tcyP, Sodium-cystine symporter in Pseudomonas putida

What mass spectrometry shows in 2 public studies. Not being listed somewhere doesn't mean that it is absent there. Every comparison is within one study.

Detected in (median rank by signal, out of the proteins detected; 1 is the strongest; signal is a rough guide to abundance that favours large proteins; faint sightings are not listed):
- cultured cells: rank 1800 of 2600 (1 study)

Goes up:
- isoprenol vs no isoprenol, in Pseudomonas putida KT2440 strain HGL0638 cultured in M9 glucose medium: quantified only in 0638 isoprenol (n=3)

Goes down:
- acetate vs glucose as sole carbon source, in rhamnolipid-producing Pseudomonas putida JAG1 (KT2440 derivative) cells grown in M9 mineral medium: 1.6× (n=5)